## Metabolite changes in lentil (Lens culinaris cv. Anicia) seeds after 8 h of imbibition at 30°C

Lentil seeds of cultivar Anicia were soaked in water for 4 hours and then kept at 100% humidity and 30°C under continuous light. Seeds sampled at 8 h, roughly when the first seeds germinated at this temperature, are compared with dry seeds. Soluble metabolites were measured by gas chromatography–mass spectrometry after methoximation and silylation.

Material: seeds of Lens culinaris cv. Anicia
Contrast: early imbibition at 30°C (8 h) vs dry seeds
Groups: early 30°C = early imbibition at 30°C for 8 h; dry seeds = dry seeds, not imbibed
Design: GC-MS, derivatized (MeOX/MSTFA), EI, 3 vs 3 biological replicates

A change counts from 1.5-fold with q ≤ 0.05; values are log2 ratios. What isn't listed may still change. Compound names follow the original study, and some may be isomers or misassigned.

Of 112 compounds compared, 50 were higher and 5 lower in “early 30°C” than in “dry seeds”.

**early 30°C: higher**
Glucose 6-phosphate: +21.9, 3/3 agree, q=2e-06; Fructose 6-phosphate: +19.7, 3/3 agree, q=4e-06; Inositol phosphoglycerol: +15.4, 3/3 agree, q=4e-06; 3-Phosphoglyceric acid: +14.1, 3/3 agree, q=4e-06; O-Methylinositol: +13.3, 3/3 agree, q=6e-06; Proline: +13.2, 3/3 agree, q=6e-06; Hexonic acid: +12.4, 3/3 agree, q=2e-05; Glutamine: +5.9, 3/3 agree, q=0.0001; Serine: +4.8, 3/3 agree, q=6e-05; Glutamic acid: +3.9, 3/3 agree, q=0.0008; Threonine: +3.7, 3/3 agree, q=0.0001; Threonic acid lactone: +3.4, 3/3 agree, q=0.005; Aspartic acid: +2.6, 3/3 agree, q=0.002; Pyruvic acid: +2.6, 3/3 agree, q=0.01; Isoleucine: +2.6, 3/3 agree, q=0.0008; Methionine: +2.6, 3/3 agree, q=0.0005; Leucine: +2.4, 3/3 agree, q=0.002.
Tyrosine: +2.3, 3/3 agree, q=0.007; Valine: +2.2, 3/3 agree, q=0.003; Phenylalanine: +2.1, 3/3 agree, q=0.002; Homoserine: +1.9, 3/3 agree, q=0.03; Glycerol 3-phosphate: +1.8, 3/3 agree, q=0.02; Ethanolamine: +1.8, 3/3 agree, q=0.0007; Sucrose: +1.8, 3/3 agree, q=0.007; 2-Oxoglutaric acid: +1.7, 3/3 agree, q=0.003; MG 16:0: +1.7, 3/3 agree, q=0.02; Asparagine: +1.6, 3/3 agree, q=0.007; Nicotinic acid: +1.6, 3/3 agree, q=0.01; Digalactosylglycerol: +1.6, 3/3 agree, q=0.01; Lysine: +1.5, 3/3 agree, q=0.007; Galactopinitol B: +1.5, 3/3 agree, q=0.007; Galactose: +1.5, 3/3 agree, q=0.02; Stigmasterol: +1.4, 3/3 agree, q=0.02; Arginine: +1.4, 3/3 agree, q=0.01.
Galactinol: +1.4, 3/3 agree, q=0.02; Fagopyritol A1: +1.4, 3/3 agree, q=0.01; Pinitol: +1.4, 3/3 agree, q=0.003; Ciceritol: +1.4, 3/3 agree, q=0.02; Itaconic acid: +1.3, 3/3 agree, q=0.007; Galactopinitol A: +1.3, 3/3 agree, q=0.01; myo-Inositol: +1.3, 3/3 agree, q=0.01; alpha-Linolenic acid: +1.2, 3/3 agree, q=0.03; Alanine: +1.2, 3/3 agree, q=0.02; D-chiro-Inositol: +1.2, 3/3 agree, q=0.008; Raffinose: +1.1, 3/3 agree, q=0.05; myo-Inositol 1-phosphate: +1.0, 3/3 agree, q=0.04; Fagopyritol B1: +1.0, 3/3 agree, q=0.03; Citric acid: +1.0, 3/3 agree, q=0.04; Arbutin: +1.0, 3/3 agree, q=0.03; Succinic acid: +0.6, 3/3 agree, q=0.03.

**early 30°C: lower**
Melibiose: -18.2, 3/3 agree, q=6e-06; Epigallocatechin: -12.7, 3/3 agree, q=4e-05; 2-Hydroxyglutaric acid: -10.9, 3/3 agree, q=8e-05; Catechin: -1.3, 3/3 agree, q=0.007; Malonic acid: -0.7, 3/3 agree, q=0.04.

Hexose phosphates, 3-phosphoglyceric acid, inositol phosphoglycerol and proline were not detected in dry seeds, so their enormous fold values only mark their appearance after imbibition. Glutamine, serine and glutamic acid lead a broad rise in free amino acids. Melibiose, epigallocatechin and 2-hydroxyglutaric acid were not detected at 8 h, so their large decreases are likewise not precise ratios.